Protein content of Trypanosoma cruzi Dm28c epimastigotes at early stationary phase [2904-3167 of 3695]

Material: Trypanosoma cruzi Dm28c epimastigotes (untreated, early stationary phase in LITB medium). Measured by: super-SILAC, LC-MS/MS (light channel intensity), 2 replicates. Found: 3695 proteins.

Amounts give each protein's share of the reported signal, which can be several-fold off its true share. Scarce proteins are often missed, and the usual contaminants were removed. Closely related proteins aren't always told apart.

Symbol	Name	Amount (ppm)	Detected in
TCDM_02856	Uncharacterized protein	6.4	2/2
TCDM_00441	U3 small nucleolar RNA-associated protein 14	6.4	2/2
TCDM_00787	AAA+ ATPase domain-containing protein	6.4	2/2
TCDM_06664	Methionyl-tRNA formyltransferase	6.4	2/2
TCDM_02095	Uncharacterized protein	6.4	2/2
TCDM_04170	Phytanoyl-CoA dioxygenase	6.4	2/2
TCDM_08355	5-3 exonuclease XRNC	6.4	2/2
TCDM_01001	Uncharacterized protein	6.4	2/2
TCDM_02456	Uncharacterized protein	6.3	2/2
TCDM_04146	DNA-directed RNA polymerase	6.3	2/2
TCDM_05244	Leucine-rich repeat protein (LRRP)	6.3	2/2
TCDM_00695	AP complex subunit beta	6.3	2/2
TCDM_01446	Kinesin-like protein	6.3	2/2
TCDM_03698	Uncharacterized protein	6.3	2/2
TCDM_02662	Leucine-rich repeat protein (LRRP)	6.3	2/2
TCDM_03927	Protein kinase	6.3	2/2
TCDM_06292	SUN domain-containing protein	6.3	2/2
TCDM_00853	U2A'/phosphoprotein 32 family A C-terminal domain-containing protein	6.2	2/2
TCDM_00668	Uncharacterized protein	6.2	2/2
TCDM_00348	6-phosphofructo-2-kinase/fructose-2	6.2	2/2
TCDM_01423	Uncharacterized protein	6.2	2/2
TCDM_04866	CSD domain-containing protein	6.2	2/2
TCDM_05852	Uncharacterized protein	6.2	2/2
TCDM_01550	Putative Unc104-like kinesin	6.2	2/2
TCDM_08369	Uncharacterized protein	6.1	2/2
TCDM_02987	Uncharacterized protein	6.1	2/2
TCDM_02440	Kinesin-like protein	6.1	2/2
TCDM_10106	RNA uridylyltransferase	6.1	2/2
TCDM_12204	Retrotransposon hot spot (RHS) protein	6.1	2/2
TCDM_04340	Uncharacterized protein	6	2/2
TCDM_05913	Uncharacterized protein	6	2/2
TCDM_06703	Uncharacterized protein	6	2/2
TCDM_09073	Cell division control protein	6	2/2
TCDM_04576	Protein transport protein Sec13	6	1/2
TCDM_13039	Retrotransposon hot spot (RHS) protein	5.9	2/2
TCDM_06524	Uncharacterized protein	5.9	2/2
TCDM_02664	Conserved oligomeric Golgi complex subunit 5	5.9	2/2
TCDM_05328	Uncharacterized protein	5.9	2/2
TCDM_01376	Protein pelota homolog	5.9	2/2
TCDM_00222	Major facilitator superfamily (MFS) profile domain-containing protein	5.9	2/2
TCDM_06127	Ribosomal protein L9 domain-containing protein	5.9	2/2
TCDM_08879	Prolyl 4-hydroxylase alpha subunit domain-containing protein	5.9	2/2
TCDM_05783	Uncharacterized protein	5.9	2/2
TCDM_01604	Magnesium-dependent phosphatase-1	5.9	2/2
TCDM_01277	Aldo/keto reductase	5.8	2/2
TCDM_05289	Dynein assembly factor 2, axonemal homolog	5.8	2/2
TCDM_02325	Treble clef zinc finger domain-containing protein	5.8	2/2
TCDM_03647	Uncharacterized protein	5.8	2/2
TCDM_03035	U3 small nucleolar ribonucleo protein MPP10	5.8	2/2
TCDM_00076	Uncharacterized protein	5.8	2/2
TCDM_09439	DDH domain-containing protein	5.8	2/2
TCDM_07987	SEC7 domain-containing protein	5.8	2/2
TCDM_08659	Uncharacterized protein	5.8	2/2
TCDM_06213	Uncharacterized protein	5.7	2/2
TCDM_02399	Dolichyl-P-Man:GDP-ManGlcNAc2-PP-dolichyl beta-1,4-mannosyltransferase	5.7	2/2
TCDM_07366	Uncharacterized protein	5.7	2/2
TCDM_03420	Uncharacterized protein	5.7	2/2
TCDM_06640	Protein kinase	5.7	2/2
TCDM_08243	Uncharacterized protein	5.7	2/2
TCDM_03587	ESCRT-II complex subunit VPS22	5.7	2/2
TCDM_01784	Proteasome activator Blm10 mid region domain-containing protein	5.6	2/2
TCDM_02404	Nrap protein domain-containing protein	5.6	2/2
TCDM_11716	Cullin family profile domain-containing protein	5.6	2/2
TCDM_13992	Ras-family member	5.6	2/2
TCDM_03018	C2H2-type domain-containing protein	5.6	2/2
TCDM_06318	Nudix hydrolase domain-containing protein	5.6	2/2
TCDM_03825	Uncharacterized protein	5.6	2/2
TCDM_13330	Dispersed gene family protein 1 (DGF-1)	5.6	2/2
TCDM_01358	RNA editing 3 terminal uridylyl transferase 2	5.6	2/2
TCDM_03304	Uncharacterized protein	5.6	2/2
TCDM_10097	Aquaporin-like protein	5.6	2/2
TCDM_06061	DNA polymerase	5.6	2/2
TCDM_08994	Uncharacterized protein	5.5	2/2
TCDM_13914	Trafficking protein particle complex subunit	5.5	2/2
TCDM_08553	Uncharacterized protein	5.5	2/2
TCDM_02454	PX domain-containing protein	5.5	2/2
TCDM_02240	Uncharacterized protein	5.5	2/2
TCDM_03889	Aspartate aminotransferase	5.5	2/2
TCDM_05726	Uncharacterized protein	5.5	2/2
TCDM_10533	Pterin-4-alpha-carbinolamine dehydratase	5.5	2/2
TCDM_07741	40S ribosomal protein S8	5.5	2/2
TCDM_04772	Phosphatidylinositol-4-phosphate 5-kinase	5.4	2/2
TCDM_12173	Uncharacterized protein	5.4	2/2
TCDM_08840	EF-hand domain-containing protein	5.4	2/2
TCDM_04075	Uncharacterized protein	5.4	2/2
TCDM_02027	B30.2/SPRY domain-containing protein	5.4	2/2
TCDM_01964	TATA-binding protein interacting (TIP20) domain-containing protein	5.4	2/2
TCDM_11610	Putative calpain cysteine peptidase	5.4	2/2
TCDM_06712	Uncharacterized protein	5.4	2/2
TCDM_06936	Protein kinase	5.4	2/2
TCDM_05342	Cleavage stimulation factor 50 kDa subunit	5.4	1/2
TCDM_02145	Myosin motor domain-containing protein	5.4	2/2
TCDM_01510	Ubiquitin-protein ligase	5.4	2/2
TCDM_00800	GOLD domain-containing protein	5.3	2/2
TCDM_14457	Uncharacterized protein	5.3	2/2
TCDM_00393	Oxidation resistance protein 1	5.3	2/2
TCDM_03162	Condensin subunit 1	5.3	2/2
TCDM_04072	Uncharacterized protein	5.3	2/2
TCDM_01944	CTLH domain-containing protein	5.3	2/2
TCDM_00875	Leucine-rich repeat protein (LRRP)	5.3	2/2
TCDM_04013	Uncharacterized protein	5.2	2/2
TCDM_06528	WD40 repeat-containing protein	5.2	2/2
TCDM_02976	Thymine-7-hydroxylase	5.2	2/2
TCDM_07619	LisH domain-containing protein	5.2	2/2
TCDM_14073	Uncharacterized protein	5.2	2/2
TCDM_10840	RNA-editing substrate-binding complex 5 protein domain-containing protein	5.1	2/2
TCDM_01716	Uncharacterized protein	5.1	2/2
TCDM_06465	EIPR1-like beta-propeller domain-containing protein	5.1	2/2
TCDM_09487	2,3-bisphosphoglycerate-independent phosphoglycerate mutase	5.1	2/2
TCDM_01907	Leucine-rich repeat protein (LRRP)	5.1	2/2
TCDM_13865	Nucleoplasmin-like domain-containing protein	5	2/2
TCDM_03619	Regulator of chromosome condensation (RCC1)	5	2/2
TCDM_06283	Ubiquitin hydrolase	5	2/2
TCDM_01057	Uncharacterized protein	5	2/2
TCDM_07353	AMP deaminase	5	2/2
TCDM_04752	Protein kinase	5	2/2
TCDM_02155	Superoxide dismutase	5	2/2
TCDM_03989	Kinesin-like protein	5	2/2
TCDM_03029	Bardet-Biedl syndrome 7 protein	5	2/2
TCDM_04596	Uncharacterized protein	5	1/2
TCDM_08268	Uncharacterized protein	4.9	2/2
TCDM_01504	Autophagy protein ATG5 UblA domain-containing protein	4.9	2/2
TCDM_02200	Uncharacterized protein	4.9	2/2
TCDM_04691	Coiled-coil flagellar protein, move backward only 2	4.9	2/2
TCDM_01056	Uncharacterized protein	4.9	2/2
TCDM_06914	Uncharacterized protein	4.9	2/2
TCDM_03703	RRM domain-containing protein	4.9	2/2
TCDM_01281	Uncharacterized protein	4.9	2/2
TCDM_08479	Glycosyltransferase family 28 protein	4.9	2/2
TCDM_10130	B30.2/SPRY domain-containing protein	4.9	2/2
TCDM_01926	WD repeat-containing protein 54 beta-propeller domain-containing protein	4.9	2/2
TCDM_06627	Ankyrin repeat protein	4.9	2/2
TCDM_08319	Proteasome regulatory non-ATPase subunit 6	4.9	2/2
TCDM_03441	Mitochondrial fission 1 protein	4.9	2/2
TCDM_02349	Abnormal spindle-like microcephaly-associated protein ASH domain-containing protein	4.8	2/2
TCDM_07517	Protein farnesyltransferase	4.8	2/2
TCDM_05934	C2H2-type domain-containing protein	4.8	2/2
TCDM_04395	Ras-GAP domain-containing protein	4.8	2/2
TCDM_09798	Uncharacterized protein	4.8	2/2
TCDM_06475	BD-FAE-like domain-containing protein	4.8	2/2
TCDM_08023	Vesicular transport protein	4.8	2/2
TCDM_09863	Sugar phosphate transporter domain-containing protein	4.8	2/2
TCDM_02056	Uncharacterized protein	4.7	2/2
TCDM_05212	Uncharacterized protein	4.7	2/2
TCDM_07765	Protein kinase	4.7	2/2
TCDM_04104	Mitochondrial DNA polymerase I protein D	4.7	2/2
TCDM_03375	Trans-sialidase	4.7	2/2
TCDM_04410	Uncharacterized protein	4.7	2/2
TCDM_00084	Bem46-like serine peptidase	4.7	2/2
TCDM_08632	Ribosomal RNA processing protein 45	4.7	1/2
TCDM_07649	Folate/pteridine transporter	4.7	2/2
TCDM_03677	Uncharacterized protein	4.7	2/2
TCDM_07072	tRNA 4-demethylwyosine synthase (AdoMet-dependent)	4.7	2/2
TCDM_02530	Peptidyl-prolyl cis-trans isomerase	4.7	2/2
TCDM_01149	C2 domain-containing protein	4.7	2/2
TCDM_02123	Protein kinase-like protein	4.7	2/2
TCDM_09737	Uncharacterized protein	4.7	2/2
TCDM_08354	EF-hand domain-containing protein	4.7	2/2
TCDM_03479	Nucleoporin	4.7	2/2
TCDM_05564	NLE domain-containing protein	4.6	2/2
TCDM_06399	MRP protein	4.6	2/2
TCDM_09001	Protein kinase	4.6	2/2
TCDM_02931	Tyrosine specific protein phosphatase	4.6	2/2
TCDM_05166	Ubiquitin-like domain-containing protein	4.6	2/2
TCDM_05825	Elongation factor 1-gamma (EF-1-gamma)	4.6	2/2
TCDM_07996	Uncharacterized protein	4.6	2/2
TCDM_01158	DNA repair and transcription factor protein	4.6	2/2
TCDM_06264	Lysine--tRNA ligase	4.6	2/2
TCDM_04602	Choline/carnitine acyltransferase domain-containing protein	4.6	2/2
TCDM_04065	Putative calcium channel protein	4.6	1/2
TCDM_04172	Structural maintenance of chromosomes protein	4.6	2/2
TCDM_14181	Dynein light chain	4.5	2/2
TCDM_14214	B9 domain-containing protein 2	4.5	2/2
TCDM_04500	Diacylglycerol acyltransferase	4.5	2/2
TCDM_01101	J domain-containing protein	4.5	2/2
TCDM_03173	MORN repeat-containing protein	4.5	2/2
TCDM_01611	Glycerolphosphate mutase	4.5	2/2
TCDM_05369	Uncharacterized protein	4.5	2/2
TCDM_06274	Uncharacterized protein	4.5	2/2
TCDM_03643	SET domain-containing protein	4.5	2/2
TCDM_05337	Uncharacterized protein	4.5	2/2
TCDM_10622	Uncharacterized protein	4.4	2/2
TCDM_11298	Retrotransposon hot spot protein (RHS)	4.4	1/2
TCDM_09209	Fructosamine kinase	4.4	2/2
TCDM_00248	Leucine-rich repeat protein	4.4	2/2
TCDM_07159	Fatty acid desaturase	4.4	2/2
TCDM_02552	Uncharacterized protein	4.4	2/2
TCDM_09121	Pan3 C-terminal knob domain-containing protein	4.4	2/2
TCDM_03929	Uncharacterized protein	4.4	2/2
TCDM_05768	Phospholipid:diacylglycerol acyltransferase	4.4	2/2
TCDM_05567	Uncharacterized protein	4.4	2/2
TCDM_01415	Queuine tRNA-ribosyltransferase	4.4	2/2
TCDM_06211	Uncharacterized protein	4.4	2/2
TCDM_07443	Uncharacterized protein	4.4	2/2
TCDM_03665	Phospholipid/glycerol acyltransferase domain-containing protein	4.4	2/2
TCDM_00102	Uncharacterized protein	4.4	2/2
TCDM_13399	XPA-interacting protein	4.4	2/2
TCDM_02569	SUI1 domain-containing protein	4.3	2/2
TCDM_00410	Protein kinase	4.3	2/2
TCDM_03645	Endonuclease/exonuclease/phosphatase domain-containing protein	4.3	2/2
TCDM_01554	RRP12 HEAT domain-containing protein	4.3	2/2
TCDM_01445	p1/s1 nuclease	4.3	2/2
TCDM_06516	Right handed beta helix domain-containing protein	4.3	2/2
TCDM_11325	UDP-Gal or UDP-GlcNAc-dependent glycosyltransferase	4.2	1/2
TCDM_04131	Uncharacterized protein	4.2	2/2
TCDM_02698	MYND-type domain-containing protein	4.2	2/2
TCDM_11909	Trans-sialidase	4.2	2/2
TCDM_01441	AAA+ ATPase domain-containing protein	4.2	2/2
TCDM_01880	Lipin	4.2	2/2
TCDM_06687	Cytidyltransferase-like domain-containing protein	4.1	2/2
TCDM_00550	Nuclear cap binding complex subunit CBP30	4.1	2/2
TCDM_01668	PRORP domain-containing protein	4.1	2/2
TCDM_03336	Sfi1 spindle body domain-containing protein	4.1	2/2
TCDM_14152	Peptidase S1 domain-containing protein	4.1	2/2
TCDM_02584	Uncharacterized protein	4.1	2/2
TCDM_07125	TLC domain-containing protein	4.1	2/2
TCDM_01573	Golgi reassembly stacking protein	4.1	2/2
TCDM_02286	SNF7-like protein	4.1	2/2
TCDM_10144	C2 domain-containing protein	4.1	2/2
TCDM_05029	CDC16	4.1	2/2
TCDM_01878	t-SNARE coiled-coil homology domain-containing protein	4	2/2
TCDM_11995	Protein kinase	4	2/2
TCDM_06510	Serine/threonine protein kinase	4	2/2
TCDM_14518	Transmembrane protein	4	2/2
TCDM_01860	DUF7759 domain-containing protein	4	2/2
TCDM_09538	AAA+ ATPase domain-containing protein	3.9	2/2
TCDM_00760	Uncharacterized protein	3.9	2/2
TCDM_07038	Putative ATP-dependent RNA helicase	3.9	2/2
TCDM_03032	NAD-dependent epimerase/dehydratase domain-containing protein	3.9	2/2
TCDM_00624	Uncharacterized protein	3.9	2/2
TCDM_07755	DUF4200 domain-containing protein	3.9	2/2
TCDM_00288	Uncharacterized protein	3.9	2/2
TCDM_01462	U3 small nuclear ribonucleoprotein (SnRNP)	3.9	2/2
TCDM_04899	Uncharacterized protein	3.9	2/2
TCDM_01479	NUDIX hydrolase	3.9	2/2
TCDM_08114	Uncharacterized protein	3.9	2/2
TCDM_08981	Uncharacterized protein	3.9	2/2
TCDM_12899	Dispersed protein family protein 1 (DGF-1)	3.9	2/2
TCDM_05558	Bifunctional lysine-specific demethylase and histidyl-hydroxylase	3.9	2/2
TCDM_13842	RING-type E3 ubiquitin transferase	3.9	1/2
TCDM_11058	Dispersed gene family protein 1 (DGF-1)	3.9	2/2
TCDM_10103	NOL1/NOP2/Sun domain family member 4	3.9	2/2
TCDM_13759	Uncharacterized protein	3.9	2/2
TCDM_01429	CRAL-TRIO domain-containing protein	3.8	2/2
TCDM_04349	Protein kinase	3.8	2/2
TCDM_13618	Ribosomal protein L11	3.8	2/2
TCDM_07305	EF-hand domain-containing protein	3.8	2/2
TCDM_01663	G domain-containing protein	3.8	2/2
TCDM_14236	Complex 1 LYR protein domain-containing protein	3.8	2/2
TCDM_00306	START domain-containing protein 10	3.8	2/2
TCDM_09571	Uncharacterized protein	3.8	2/2
TCDM_08208	NADH-ubiquinone oxidoreductase	3.8	2/2
TCDM_06383	Elongation factor G2-like protein	3.8	2/2
TCDM_07847	Putative sodium/sulfate symporter	3.8	2/2
TCDM_09604	Pep3/Vps18 beta-propeller domain-containing protein	3.8	2/2
TCDM_00964	Uncharacterized protein	3.7	2/2
TCDM_00280	Uncharacterized protein	3.7	1/2
TCDM_04005	RNA pseudouridylate synthase	3.7	2/2
TCDM_03058	F-box domain-containing protein	3.7	2/2
TCDM_00412	DDRGK domain-containing protein 1	3.7	2/2
TCDM_10813	CorA-like Mg2+ transporter protein	3.7	2/2
TCDM_06764	Uncharacterized protein	3.7	2/2
TCDM_08316	PH-like domain-containing protein	3.7	2/2
TCDM_05633	RNA helicase	3.7	2/2